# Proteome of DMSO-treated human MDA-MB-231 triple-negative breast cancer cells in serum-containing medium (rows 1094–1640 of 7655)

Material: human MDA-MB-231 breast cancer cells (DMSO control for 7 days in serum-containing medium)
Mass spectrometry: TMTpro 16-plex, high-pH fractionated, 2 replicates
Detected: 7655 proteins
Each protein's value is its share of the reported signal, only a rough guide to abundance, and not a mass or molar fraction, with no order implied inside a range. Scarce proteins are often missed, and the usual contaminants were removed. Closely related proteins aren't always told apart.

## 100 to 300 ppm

| gene | name |
| --- | --- |
| AASS | Alpha-aminoadipic semialdehyde synthase, mitochondrial |
| ACAA2 | 3-ketoacyl-CoA thiolase, mitochondrial |
| ACAD9 | Complex I assembly factor ACAD9, mitochondrial |
| ACAT2 | Acetyl-CoA acetyltransferase, cytosolic |
| ACSL3 | Fatty acid CoA ligase Acsl3 |
| ADAM9 | Disintegrin and metalloproteinase domain-containing protein 9 |
| ADH5 | Alcohol dehydrogenase class-3 |
| ADNP | Activity-dependent neuroprotector homeobox protein |
| AFAP1 | Actin filament-associated protein 1 |
| AFG2A | ATPase family gene 2 protein homolog A |
| AGO2 | Protein argonaute-2 |
| AHNAK2 | Protein AHNAK2 |
| AKAP8 | A-kinase anchor protein 8 |
| AKAP8L | A-kinase anchor protein 8-like |
| AKAP9 | A-kinase anchor protein 9 |
| AKR1B1 | Aldo-keto reductase family 1 member B1 |
| AKR7A2 | Aflatoxin B1 aldehyde reductase member 2 |
| ALDH1B1 | Aldehyde dehydrogenase X, mitochondrial |
| ALDH2 | Aldehyde dehydrogenase, mitochondrial |
| AMPD2 | AMP deaminase 2 |
| ANP32A | Acidic leucine-rich nuclear phosphoprotein 32 family member A |
| ANP32E | Acidic leucine-rich nuclear phosphoprotein 32 family member E |
| ANXA4 | Annexin A4 |
| AP1B1 | AP-1 complex subunit beta-1 |
| AP1G1 | AP-1 complex subunit gamma-1 |
| AP2A2 | AP-2 complex subunit alpha-2 |
| APMAP | Adipocyte plasma membrane-associated protein |
| ARAP1 | Arf-GAP with Rho-GAP domain, ANK repeat and PH domain-containing protein 1 |
| ARF1 | ADP-ribosylation factor 1 |
| ARF4 | ADP-ribosylation factor 4 |
| ARFGAP1 | ADP-ribosylation factor GTPase-activating protein 1 |
| ARFGAP3 | ADP-ribosylation factor GTPase-activating protein 3 |
| ARHGAP35 | Rho GTPase-activating protein 35 |
| ARHGDIB | Rho GDP-dissociation inhibitor 2 |
| ARHGEF18 | Rho guanine nucleotide exchange factor 18 |
| ARHGEF28 | Rho guanine nucleotide exchange factor 28 |
| ARID1A | AT-rich interactive domain-containing protein 1A |
| ARPC3 | Actin-related protein 2/3 complex subunit 3 |
| ARPC4 | Actin-related protein 2/3 complex subunit 4 |
| ARPC5 | Actin-related protein 2/3 complex subunit 5 |
| ASAP1 | Arf-GAP with SH3 domain, ANK repeat and PH domain-containing protein 1 |
| ASH2L | Set1/Ash2 histone methyltransferase complex subunit ASH2 |
| ATAD2 | ATPase family AAA domain-containing protein 2 |
| ATAD3A | ATPase family AAA domain-containing protein 3A |
| ATG3 | Ubiquitin-like-conjugating enzyme ATG3 |
| ATP1B1 | Sodium/potassium-transporting ATPase subunit beta-1 |
| ATP1B3 | Sodium/potassium-transporting ATPase subunit beta-3 |
| ATP5F1C | ATP synthase F(1) complex subunit gamma, mitochondrial |
| ATP5PD | ATP synthase peripheral stalk subunit d, mitochondrial |
| ATP5PO | ATP synthase peripheral stalk subunit OSCP, mitochondrial |
| ATP6V1A | V-type proton ATPase catalytic subunit A |
| ATP6V1B2 | V-type proton ATPase subunit B, brain isoform |
| ATRX | Transcriptional regulator ATRX |
| BAG6 | Large proline-rich protein BAG6 |
| BAIAP2 | BAR/IMD domain-containing adapter protein 2 |
| BANF1 | Barrier-to-autointegration factor |
| BCAR1 | Breast cancer anti-estrogen resistance protein 1 |
| BCAS2 | Pre-mRNA-splicing factor SPF27 |
| BICD2 | Protein bicaudal D homolog 2 |
| BIRC6 | Dual E2 ubiquitin-conjugating enzyme/E3 ubiquitin-protein ligase BIRC6 |
| BLVRA | Biliverdin reductase A |
| BPNT1 | 3'(2'),5'-bisphosphate nucleotidase 1 |
| BPTF | Nucleosome-remodeling factor subunit BPTF |
| BSG | Basigin |
| BTAF1 | TATA-binding protein-associated factor 172 |
| C11orf98 | Uncharacterized protein C11orf98 |
| C19orf53 | Leydig cell tumor 10 kDa protein homolog |
| CAB39 | Calcium-binding protein 39 |
| CALCOCO2 | Calcium-binding and coiled-coil domain-containing protein 2 |
| CALD1 | Caldesmon |
| CAP2 | Adenylyl cyclase-associated protein 2 |
| CAPG | Macrophage-capping protein |
| CARM1 | Histone-arginine methyltransferase CARM1 |
| CAT | Catalase |
| CBFB | Core-binding factor subunit beta |
| CBR1 | Carbonyl reductase [NADPH] 1 |
| CCDC47 | PAT complex subunit CCDC47 |
| CCDC86 | Coiled-coil domain-containing protein 86 |
| CD2AP | CD2-associated protein |
| CD55 | Complement decay-accelerating factor |
| CDC42BPA | Serine/threonine-protein kinase MRCK alpha |
| CDC42BPB | Serine/threonine-protein kinase MRCK beta |
| CEP250 | Centrosome-associated protein CEP250 |
| CEP55 | Centrosomal protein of 55 kDa |
| CFDP1 | Craniofacial development protein 1 |
| CFL2 | Cofilin-2 |
| CHAMP1 | Chromosome alignment-maintaining phosphoprotein 1 |
| CHD1 | Chromodomain-helicase-DNA-binding protein 1 |
| CHERP | Calcium homeostasis endoplasmic reticulum protein |
| CHMP4B | Charged multivesicular body protein 4b |
| CIT | Citron Rho-interacting kinase |
| CLINT1 | Clathrin interactor 1 |
| CLPTM1 | Putative lipid scramblase CLPTM1 |
| CLTA | Clathrin light chain A |
| CLTB | Clathrin light chain B |
| CMPK1 | UMP-CMP kinase |
| CMTR1 | Cap-specific mRNA (nucleoside-2'-O-)-methyltransferase 1 |
| CNN2 | Calponin-2 |
| CNP | 2',3'-cyclic-nucleotide 3'-phosphodiesterase |
| COLGALT1 | Procollagen galactosyltransferase 1 |
| COPG2 | Coatomer subunit gamma-2 |
| COPS2 | COP9 signalosome complex subunit 2 |
| COPS3 | COP9 signalosome complex subunit 3 |
| CORO1B | Coronin-1B |
| CPD | Carboxypeptidase D |
| CPSF1 | Cleavage and polyadenylation specificity factor subunit 1 |
| CPSF6 | Cleavage and polyadenylation specificity factor subunit 6 |
| CPT1A | Carnitine O-palmitoyltransferase 1, liver isoform |
| CRK | Adapter molecule crk |
| CRNKL1 | Crooked neck-like protein 1 |
| CRTAP | Cartilage-associated protein |
| CRYZ | Quinone oxidoreductase |
| CSNK2A1 | Casein kinase II subunit alpha |
| CSNK2B | Casein kinase II subunit beta |
| CSTF1 | Cleavage stimulation factor subunit 1 |
| CTR9 | RNA polymerase-associated protein CTR9 homolog |
| CUL3 | Cullin-3 |
| CUL5 | Cullin-5 |
| CWC27 | Spliceosome-associated protein CWC27 homolog |
| CYCS | Cytochrome c |
| CYRIB | CYFIP-related Rac1 interactor B |
| DAP3 | Small ribosomal subunit protein mS29 |
| DBNL | Drebrin-like protein |
| DCAF13 | DDB1- and CUL4-associated factor 13 |
| DDOST | Dolichyl-diphosphooligosaccharide--protein glycosyltransferase 48 kDa subunit |
| DDX10 | Probable ATP-dependent RNA helicase DDX10 |
| DDX23 | Probable ATP-dependent RNA helicase DDX23 |
| DDX24 | ATP-dependent RNA helicase DDX24 |
| DDX39B | Spliceosome RNA helicase DDX39B |
| DDX52 | Probable ATP-dependent RNA helicase DDX52 |
| DHFR | Dihydrofolate reductase |
| DHX16 | Pre-mRNA-splicing factor ATP-dependent RNA helicase DHX16 |
| DHX36 | ATP-dependent DNA/RNA helicase DHX36 |
| DIMT1 | Dimethyladenosine transferase |
| DLG1 | Disks large homolog 1 |
| DNAJB11 | DnaJ homolog subfamily B member 11 |
| DNAJC3 | DnaJ homolog subfamily C member 3 |
| DOCK9 | Dedicator of cytokinesis protein 9 |
| DRAP1 | Dr1-associated corepressor |
| DRG1 | Developmentally-regulated GTP-binding protein 1 |
| DRG2 | Developmentally-regulated GTP-binding protein 2 |
| DTYMK | Thymidylate kinase |
| DYNC1I2 | Cytoplasmic dynein 1 intermediate chain 2 |
| DYNC1LI2 | Cytoplasmic dynein 1 light intermediate chain 2 |
| DYSF | Dysferlin |
| ECE1 | Endothelin-converting enzyme 1 |
| EFHD2 | EF-hand domain-containing protein D2 |
| EHD2 | EH domain-containing protein 2 |
| EIF2B1 | Translation initiation factor eIF2B subunit alpha |
| EIF2B3 | Translation initiation factor eIF2B subunit gamma |
| EIF2B4 | Translation initiation factor eIF2B subunit delta |
| EIF3F | Eukaryotic translation initiation factor 3 subunit F |
| EIF3K | Eukaryotic translation initiation factor 3 subunit K |
| EIF4E | Eukaryotic translation initiation factor 4E |
| ELP1 | Elongator complex protein 1 |
| EMD | Emerin |
| EPS15 | Epidermal growth factor receptor substrate 15 |
| ERC1 | ELKS/Rab6-interacting/CAST family member 1 |
| ERLIN1 | Erlin-1 |
| ESYT2 | Extended synaptotagmin-2 |
| EWSR1 | RNA-binding protein EWS |
| EXOC1 | Exocyst complex component 1 |
| EXOC2 | Exocyst complex component 2 |
| EXOC5 | Exocyst complex component 5 |
| EXOC7 | Exocyst complex component 7 |
| EXOSC9 | Exosome complex component RRP45 |
| FAF1 | FAS-associated factor 1 |
| FAF2 | FAS-associated factor 2 |
| FAM120A | Constitutive coactivator of PPAR-gamma-like protein 1 |
| FAM136A | Protein FAM136A |
| FAM3C | Protein FAM3C |
| FARSA | Phenylalanine--tRNA ligase alpha subunit |
| FDPS | Farnesyl pyrophosphate synthase |
| FHL2 | Four and a half LIM domains protein 2 |
| FKBP3 | Peptidyl-prolyl cis-trans isomerase FKBP3 |
| FLOT1 | Flotillin-1 |
| FLOT2 | Flotillin-2 |
| FNDC3A | Fibronectin type-III domain-containing protein 3A |
| FOXK1 | Forkhead box protein K1 |
| FRYL | Protein furry homolog-like |
| FYCO1 | FYVE and coiled-coil domain-containing protein 1 |
| G3BP2 | Ras GTPase-activating protein-binding protein 2 |
| GALNT2 | Polypeptide N-acetylgalactosaminyltransferase 2 |
| GATAD2A | Transcriptional repressor p66-alpha |
| GATAD2B | Transcriptional repressor p66-beta |
| GBE1 | 1,4-alpha-glucan-branching enzyme |
| GDI1 | Rab GDP dissociation inhibitor alpha |
| GEMIN4 | Gem-associated protein 4 |
| GFM1 | Elongation factor G, mitochondrial |
| GGCT | Gamma-glutamylcyclotransferase |
| GIGYF2 | GRB10-interacting GYF protein 2 |
| GIPC1 | PDZ domain-containing protein GIPC1 |
| GIT2 | ARF GTPase-activating protein GIT2 |
| GLO1 | Lactoylglutathione lyase |
| GMDS | GDP-mannose 4,6 dehydratase |
| GOLGA2 | Golgin subfamily A member 2 |
| GOLGA3 | Golgin subfamily A member 3 |
| GOPC | Golgi-associated PDZ and coiled-coil motif-containing protein |
| GPS1 | COP9 signalosome complex subunit 1 |
| GRB2 | Growth factor receptor-bound protein 2 |
| GRSF1 | G-rich sequence factor 1 |
| GRWD1 | Glutamate-rich WD repeat-containing protein 1 |
| GSN | Gelsolin |
| GSPT1 | Eukaryotic peptide chain release factor GTP-binding subunit ERF3A |
| GSTP1 | Glutathione S-transferase P |
| H2AX | Histone H2AX |
| HDAC2 | Histone deacetylase 2 |
| HEATR3 | HEAT repeat-containing protein 3 |
| HEBP1 | Heme-binding protein 1 |
| HELLS | Lymphoid-specific helicase |
| HERC2 | E3 ubiquitin-protein ligase HERC2 |
| HEXB | Beta-hexosaminidase subunit beta |
| HEXIM1 | Protein HEXIM1 |
| HINT1 | Adenosine 5'-monophosphoramidase HINT1 |
| HIP1R | Huntingtin-interacting protein 1-related protein |
| HLTF | Helicase-like transcription factor |
| HM13 | Signal peptide peptidase |
| HSD17B10 | 3-hydroxyacyl-CoA dehydrogenase type-2 |
| HSD17B11 | Estradiol 17-beta-dehydrogenase 11 |
| HSD17B12 | Very-long-chain 3-oxoacyl-CoA reductase |
| HSDL2 | Hydroxysteroid dehydrogenase-like protein 2 |
| HSPA14 | Heat shock 70 kDa protein 14 |
| HSPBP1 | Hsp70-binding protein 1 |
| IGF2BP3 | Insulin-like growth factor 2 mRNA-binding protein 3 |
| IK | Protein Red |
| IKBIP | Inhibitor of nuclear factor kappa-B kinase-interacting protein |
| ILK | Scaffold protein ILK |
| ILVBL | 2-hydroxyacyl-CoA lyase 2 |
| IMPA1 | Inositol monophosphatase 1 |
| INPPL1 | Phosphatidylinositol 3,4,5-trisphosphate 5-phosphatase 2 |
| IPO11 | Importin-11 |
| IRGQ | Immunity-related GTPase family Q protein |
| ITSN1 | Intersectin-1 |
| JPT2 | Jupiter microtubule associated homolog 2 |
| KDM1A | Lysine-specific histone demethylase 1A |
| KDM3B | Lysine-specific demethylase 3B |
| KIF14 | Kinesin-like protein KIF14 |
| KIF23 | Kinesin-like protein KIF23 |
| KIFBP | KIF-binding protein |
| KIFC1 | Kinesin-like protein KIFC1 |
| KMT2A | Histone-lysine N-methyltransferase 2A |
| LARP4 | La-related protein 4 |
| LARP4B | La-related protein 4B |
| LIG1 | DNA ligase 1 |
| LIG3 | DNA ligase 3 |
| LIMCH1 | LIM and calponin homology domains-containing protein 1 |
| LRBA | Lipopolysaccharide-responsive and beige-like anchor protein |
| LRRC40 | Leucine-rich repeat-containing protein 40 |
| LRRC47 | Leucine-rich repeat-containing protein 47 |
| LSG1 | Large subunit GTPase 1 homolog |
| LTN1 | E3 ubiquitin-protein ligase listerin |
| LUC7L3 | Luc7-like protein 3 |
| MADD | MAP kinase-activating death domain protein |
| MAGOH | Protein mago nashi homolog |
| MAN2A1 | Alpha-mannosidase 2 |
| MARCKSL1 | MARCKS-related protein |
| MAT2B | Methionine adenosyltransferase 2 subunit beta |
| MCAM | Cell surface glycoprotein MUC18 |
| MCCC2 | Methylcrotonoyl-CoA carboxylase beta chain, mitochondrial |
| MCTS1 | Malignant T-cell-amplified sequence 1 |
| MLEC | Malectin |
| MOGS | Mannosyl-oligosaccharide glucosidase |
| MPHOSPH10 | U3 small nucleolar ribonucleoprotein protein MPP10 |
| MRE11 | Double-strand break repair protein MRE11 |
| MRPS27 | Small ribosomal subunit protein mS27 |
| MRPS5 | Small ribosomal subunit protein uS5m |
| MRTO4 | mRNA turnover protein 4 homolog |
| MTCL1 | Microtubule cross-linking factor 1 |
| MTIF2 | Translation initiation factor IF-2, mitochondrial |
| MTOR | Serine/threonine-protein kinase mTOR |
| MVP | Major vault protein |
| NAA10 | N-alpha-acetyltransferase 10 |
| NACA | Nascent polypeptide-associated complex subunit alpha |
| NANS | N-acetylneuraminate-9-phosphate synthase |
| NAPA | Alpha-soluble NSF attachment protein |
| NAPG | Gamma-soluble NSF attachment protein |
| NBN | Nibrin |
| NCOR2 | Nuclear receptor corepressor 2 |
| NDUFAF2 | NADH dehydrogenase [ubiquinone] 1 alpha subcomplex assembly factor 2 |
| NEDD1 | Protein NEDD1 |
| NEDD4L | E3 ubiquitin-protein ligase NEDD4-like |
| NHERF1 | Na(+)/H(+) exchange regulatory cofactor NHE-RF1 |
| NHLRC2 | NHL repeat-containing protein 2 |
| NIBAN1 | Protein Niban 1 |
| NIFK | MKI67 FHA domain-interacting nucleolar phosphoprotein |
| NIPBL | Nipped-B-like protein |
| NME1 | Nucleoside diphosphate kinase A |
| NOC3L | Nucleolar complex protein 3 homolog |
| NOM1 | Nucleolar MIF4G domain-containing protein 1 |
| NOP53 | Ribosome biogenesis protein NOP53 |
| NOSIP | Nitric oxide synthase-interacting protein |
| NSD2 | Histone-lysine N-methyltransferase NSD2 |
| NT5DC1 | 5'-nucleotidase domain-containing protein 1 |
| NUDCD3 | NudC domain-containing protein 3 |
| NUDT5 | ADP-sugar pyrophosphatase |
| NUP107 | Nuclear pore complex protein Nup107 |
| NUP160 | Nuclear pore complex protein Nup160 |
| NUP188 | Nucleoporin NUP188 |
| NUP62 | Nuclear pore glycoprotein p62 |
| NUP85 | Nuclear pore complex protein Nup85 |
| NUP88 | Nuclear pore complex protein Nup88 |
| NUTF2 | Nuclear transport factor 2 |
| OGT | UDP-N-acetylglucosamine--peptide N-acetylglucosaminyltransferase 110 kDa subunit |
| OSBPL3 | Oxysterol-binding protein-related protein 3 |
| OXSR1 | Serine/threonine-protein kinase OSR1 |
| P4HA1 | Prolyl 4-hydroxylase subunit alpha-1 |
| PAF1 | RNA polymerase II-associated factor 1 homolog |
| PALLD | Palladin |
| PAPOLA | Poly(A) polymerase alpha |
| PAPSS2 | Bifunctional 3'-phosphoadenosine 5'-phosphosulfate synthase 2 |
| PARP4 | Protein mono-ADP-ribosyltransferase PARP4 |
| PARVA | Alpha-parvin |
| PAWR | PRKC apoptosis WT1 regulator protein |
| PBDC1 | Protein PBDC1 |
| PCBP2 | Poly(rC)-binding protein 2 |
| PDE12 | 2',5'-phosphodiesterase 12 |
| PDE1C | Dual specificity calcium/calmodulin-dependent 3',5'-cyclic nucleotide phosphodiesterase 1C |
| PDHA1 | Pyruvate dehydrogenase E1 component subunit alpha, somatic form, mitochondrial |
| PFDN1 | Prefoldin subunit 1 |
| PFKM | ATP-dependent 6-phosphofructokinase, muscle type |
| PGLS | 6-phosphogluconolactonase |
| PGM3 | Phosphoacetylglucosamine mutase |
| PHF5A | PHD finger-like domain-containing protein 5A |
| PHF6 | PHD finger protein 6 |
| PHIP | PH-interacting protein |
| PHLDB2 | Pleckstrin homology-like domain family B member 2 |
| PICALM | Phosphatidylinositol-binding clathrin assembly protein |
| PITPNB | Phosphatidylinositol transfer protein beta isoform |
| PKN1 | Serine/threonine-protein kinase N1 |
| PKP2 | Plakophilin-2 |
| PLCG1 | 1-phosphatidylinositol 4,5-bisphosphate phosphodiesterase gamma-1 |
| PLOD1 | Procollagen-lysine,2-oxoglutarate 5-dioxygenase 1 |
| PLRG1 | Pleiotropic regulator 1 |
| PLXNB2 | Plexin-B2 |
| PML | Protein PML |
| PNO1 | RNA-binding protein PNO1 |
| POGZ | Pogo transposable element with ZNF domain |
| POLD3 | DNA polymerase delta subunit 3 |
| POLDIP3 | Polymerase delta-interacting protein 3 |
| POLR1E | DNA-directed RNA polymerase I subunit RPA49 |
| POLR1G | DNA-directed RNA polymerase I subunit RPA34 |
| POP1 | Ribonucleases P/MRP protein subunit POP1 |
| PPA2 | Inorganic pyrophosphatase 2, mitochondrial |
| PPAN | Suppressor of SWI4 1 homolog |
| PPIF | Peptidyl-prolyl cis-trans isomerase F, mitochondrial |
| PPP1R10 | Serine/threonine-protein phosphatase 1 regulatory subunit 10 |
| PPP1R13L | RelA-associated inhibitor |
| PPP1R18 | Phostensin |
| PPP3R1 | Calcineurin subunit B type 1 |
| PPP4R2 | Serine/threonine-protein phosphatase 4 regulatory subunit 2 |
| PPWD1 | Peptidylprolyl isomerase domain and WD repeat-containing protein 1 |
| PRDX5 | Peroxiredoxin-5, mitochondrial |
| PRKAR2A | cAMP-dependent protein kinase type II-alpha regulatory subunit |
| PRKCA | Protein kinase C alpha type |
| PSMA2 | Proteasome subunit alpha type-2 |
| PSMB1 | Proteasome subunit beta type-1 |
| PSMB2 | Proteasome subunit beta type-2 |
| PSMB5 | Proteasome subunit beta type-5 |
| PSMB6 | Proteasome subunit beta type-6 |
| PSMB7 | Proteasome subunit beta type-7 |
| PSMD14 | 26S proteasome non-ATPase regulatory subunit 14 |
| PSMD5 | 26S proteasome non-ATPase regulatory subunit 5 |
| PSMD6 | 26S proteasome non-ATPase regulatory subunit 6 |
| PSMD7 | 26S proteasome non-ATPase regulatory subunit 7 |
| PSMD8 | 26S proteasome non-ATPase regulatory subunit 8 |
| PSME3IP1 | PSME3-interacting protein |
| PSME4 | Proteasome activator complex subunit 4 |
| PTK2 | Focal adhesion kinase 1 |
| PTK7 | Inactive tyrosine-protein kinase 7 |
| PTMA | Prothymosin alpha |
| PTPN12 | Tyrosine-protein phosphatase non-receptor type 12 |
| PTPN2 | Tyrosine-protein phosphatase non-receptor type 2 |
| PTPN23 | Tyrosine-protein phosphatase non-receptor type 23 |
| PWP1 | Periodic tryptophan protein 1 homolog |
| PWP2 | Periodic tryptophan protein 2 homolog |
| QKI | KH domain-containing RNA-binding protein QKI |
| QSER1 | Glutamine and serine-rich protein 1 |
| QSOX2 | Sulfhydryl oxidase 2 |
| RAB14 | Ras-related protein Rab-14 |
| RAB18 | Ras-related protein Rab-18 |
| RAB1B | Ras-related protein Rab-1B |
| RAB34 | Ras-related protein Rab-34 |
| RAB3GAP1 | Rab3 GTPase-activating protein catalytic subunit |
| RAB5C | Ras-related protein Rab-5C |
| RAB8A | Ras-related protein Rab-8A |
| RABEP1 | Rab GTPase-binding effector protein 1 |
| RABGGTA | Geranylgeranyl transferase type-2 subunit alpha |
| RACGAP1 | Rac GTPase-activating protein 1 |
| RAD21 | Double-strand-break repair protein rad21 homolog |
| RAD23B | UV excision repair protein RAD23 homolog B |
| RAP1GDS1 | Rap1 GTPase-GDP dissociation stimulator 1 |
| RAPH1 | Ras-associated and pleckstrin homology domains-containing protein 1 |
| RBBP6 | E3 ubiquitin-protein ligase RBBP6 |
| RBM10 | RNA-binding protein 10 |
| RBM17 | Splicing factor 45 |
| RBM19 | Probable RNA-binding protein 19 |
| RBM26 | RNA-binding protein 26 |
| RBM27 | RNA-binding protein 27 |
| RCC1 | Regulator of chromosome condensation |
| RFC1 | Replication factor C subunit 1 |
| RHEB | GTP-binding protein Rheb |
| RIGI | Antiviral innate immune response receptor RIG-I |
| RNF40 | E3 ubiquitin-protein ligase BRE1B |
| RPF2 | Ribosome production factor 2 homolog |
| RPL22 | Large ribosomal subunit protein eL22 |
| RPL27 | Large ribosomal subunit protein eL27 |
| RPL29 | Large ribosomal subunit protein eL29 |
| RPL36 | Large ribosomal subunit protein eL36 |
| RPL36A | Large ribosomal subunit protein eL42 |
| RPN2 | Dolichyl-diphosphooligosaccharide--protein glycosyltransferase subunit 2 |
| RPS14 | Small ribosomal subunit protein uS11 |
| RPS27A | Ubiquitin-ribosomal protein eS31 fusion protein |
| RPS28 | Small ribosomal subunit protein eS28 |
| RRP1 | Ribosomal RNA processing protein 1 homolog A |
| RRP1B | Ribosomal RNA processing protein 1 homolog B |
| RTF2 | Replication termination factor 2 |
| RUFY1 | RUN and FYVE domain-containing protein 1 |
| S100A13 | Protein S100-A13 |
| SAAL1 | Protein SAAL1 |
| SACM1L | Phosphatidylinositol-3-phosphatase SAC1 |
| SAMHD1 | Deoxynucleoside triphosphate triphosphohydrolase SAMHD1 |
| SBNO1 | Protein strawberry notch homolog 1 |
| SCAF11 | Protein SCAF11 |
| SCFD1 | Sec1 family domain-containing protein 1 |
| SCRN1 | Secernin-1 |
| SEC13 | Protein SEC13 homolog |
| SEC16A | Protein transport protein Sec16A |
| SEC22B | Vesicle-trafficking protein SEC22b |
| SEC23A | Protein transport protein Sec23A |
| SEC24D | Protein transport protein Sec24D |
| SEC62 | Translocation protein SEC62 |
| SERPINB1 | Leukocyte elastase inhibitor |
| SERPINB6 | Serpin B6 |
| SFN | 14-3-3 protein sigma |
| SFXN1 | Sideroflexin-1 |
| SGTA | Small glutamine-rich tetratricopeptide repeat-containing protein alpha |
| SH3BGRL3 | SH3 domain-binding glutamic acid-rich-like protein 3 |
| SH3BP4 | SH3 domain-binding protein 4 |
| SH3GL1 | Endophilin-A2 |
| SIN3A | Paired amphipathic helix protein Sin3a |
| SLC16A3 | Monocarboxylate transporter 4 |
| SLC25A11 | Mitochondrial 2-oxoglutarate/malate carrier protein |
| SLIRP | SRA stem-loop-interacting RNA-binding protein, mitochondrial |
| SMARCAD1 | SWI/SNF-related matrix-associated actin-dependent regulator of chromatin subfamily A containing DEAD/H box 1 |
| SMARCE1 | SWI/SNF-related matrix-associated actin-dependent regulator of chromatin subfamily E member 1 |
| SMN1 | Survival motor neuron protein |
| SMNDC1 | Survival of motor neuron-related-splicing factor 30 |
| SMTN | Smoothelin |
| SNRPA | U1 small nuclear ribonucleoprotein A |
| SNRPA1 | U2 small nuclear ribonucleoprotein A' |
| SNRPB | Small nuclear ribonucleoprotein-associated proteins B and B' |
| SNRPB2 | U2 small nuclear ribonucleoprotein B'' |
| SNX1 | Sorting nexin-1 |
| SNX6 | Sorting nexin-6 |
| SOD2 | Superoxide dismutase [Mn], mitochondrial |
| SORD | Sorbitol dehydrogenase |
| SPCS2 | Signal peptidase complex subunit 2 |
| SQOR | Sulfide:quinone oxidoreductase, mitochondrial |
| SRP14 | Signal recognition particle 14 kDa protein |
| SRPK1 | SRSF protein kinase 1 |
| SRPRB | Signal recognition particle receptor subunit beta |
| SRSF4 | Serine/arginine-rich splicing factor 4 |
| SRSF6 | Serine/arginine-rich splicing factor 6 |
| SRSF7 | Serine/arginine-rich splicing factor 7 |
| STT3B | Dolichyl-diphosphooligosaccharide--protein glycosyltransferase subunit STT3B |
| STX5 | Syntaxin-5 |
| SUCLA2 | Succinate--CoA ligase [ADP-forming] subunit beta, mitochondrial |
| SUN1 | SUN domain-containing protein 1 |
| SVIL | Supervillin |
| SYNE1 | Nesprin-1 |
| SYNM | Synemin |
| TACC1 | Transforming acidic coiled-coil-containing protein 1 |
| TACC3 | Transforming acidic coiled-coil-containing protein 3 |
| TAF15 | TATA-binding protein-associated factor 2N |
| TARDBP | TAR DNA-binding protein 43 |
| TBCD | Tubulin-specific chaperone D |
| TES | Testin |
| TGOLN2 | Trans-Golgi network integral membrane protein 2 |
| THUMPD1 | THUMP domain-containing protein 1 |
| TMEM109 | Voltage-gated monoatomic cation channel TMEM109 |
| TMF1 | TATA element modulatory factor |
| TNPO3 | Transportin-3 |
| TOMM40 | Mitochondrial import receptor subunit TOM40 homolog |
| TOR1AIP1 | Torsin-1A-interacting protein 1 |
| TOR1AIP2 | Torsin-1A-interacting protein 2 |
| TP53 | Cellular tumor antigen p53 |
| TPM3 | Tropomyosin alpha-3 chain |
| TRA2B | Transformer-2 protein homolog beta |
| TRIR | Telomerase RNA component interacting RNase |
| TRMT1 | tRNA (guanine(26)-N(2))-dimethyltransferase |
| TRMT6 | tRNA (adenine(58)-N(1))-methyltransferase non-catalytic subunit TRM6 |
| TRRAP | Transformation/transcription domain-associated protein |
| TSG101 | Tumor susceptibility gene 101 protein |
| TSN | Translin |
| TTK | Dual specificity protein kinase TTK |
| TUBA4A | Tubulin alpha-4A chain |
| TUBB6 | Tubulin beta-6 chain |
| TWF2 | Twinfilin-2 |
| TXNL1 | Thioredoxin-like protein 1 |
| TYMS | Thymidylate synthase |
| UBAP2 | Ubiquitin-associated protein 2 |
| UBE2K | Ubiquitin-conjugating enzyme E2 K |
| UBE2O | (E3-independent) E2 ubiquitin-conjugating enzyme |
| UBE2T | Ubiquitin-conjugating enzyme E2 T |
| UBE3A | Ubiquitin-protein ligase E3A |
| UBLCP1 | Ubiquitin-like domain-containing CTD phosphatase 1 |
| UBXN1 | UBX domain-containing protein 1 |
| UCHL5 | Ubiquitin carboxyl-terminal hydrolase isozyme L5 |
| UFD1 | Ubiquitin recognition factor in ER-associated degradation protein 1 |
| UFL1 | E3 UFM1-protein ligase 1 |
| UGDH | UDP-glucose 6-dehydrogenase |
| UMPS | Uridine 5'-monophosphate synthase |
| UQCRB | Cytochrome b-c1 complex subunit 7 |
| UQCRC2 | Cytochrome b-c1 complex subunit 2, mitochondrial |
| UQCRFS1 | Cytochrome b-c1 complex subunit Rieske, mitochondrial |
| USP10 | Ubiquitin carboxyl-terminal hydrolase 10 |
| USP15 | Ubiquitin carboxyl-terminal hydrolase 15 |
| USP24 | Ubiquitin carboxyl-terminal hydrolase 24 |
| USP39 | Ubiquitin carboxyl-terminal hydrolase 39 |
| UTP15 | U3 small nucleolar RNA-associated protein 15 homolog |
| UTP4 | U3 small nucleolar RNA-associated protein 4 homolog |
| VAC14 | Protein VAC14 homolog |
| VAPB | Vesicle-associated membrane protein-associated protein B/C |
| VDAC3 | Non-selective voltage-gated ion channel VDAC3 |
| VPS13C | Intermembrane lipid transfer protein VPS13C |
| VPS29 | Vacuolar protein sorting-associated protein 29 |
| VPS4B | Vacuolar protein sorting-associated protein 4B |
| VTA1 | Vacuolar protein sorting-associated protein VTA1 homolog |
| WDR11 | WD repeat-containing protein 11 |
| WDR36 | WD repeat-containing protein 36 |
| WDR46 | WD repeat-containing protein 46 |
| WNK1 | Serine/threonine-protein kinase WNK1 |
| XAB2 | Pre-mRNA-splicing factor SYF1 |
| XPO7 | Exportin-7 |
| XPOT | Exportin-T |
| YME1L1 | ATP-dependent zinc metalloprotease YME1L1 |
| YTHDF2 | YTH domain-containing family protein 2 |
| ZC3H11A | Zinc finger CCCH domain-containing protein 11A |
| ZC3H18 | Zinc finger CCCH domain-containing protein 18 |
| ZC3H4 | Zinc finger CCCH domain-containing protein 4 |
| ZFYVE16 | Zinc finger FYVE domain-containing protein 16 |
| ZMAT2 | Zinc finger matrin-type protein 2 |
| ZMPSTE24 | CAAX prenyl protease 1 homolog |
| ZMYND8 | MYND-type zinc finger-containing chromatin reader ZMYND8 |
| ZNF622 | Cytoplasmic 60S subunit biogenesis factor ZNF622 |
| ZPR1 | Zinc finger protein ZPR1 |
| ZYX | Zyxin |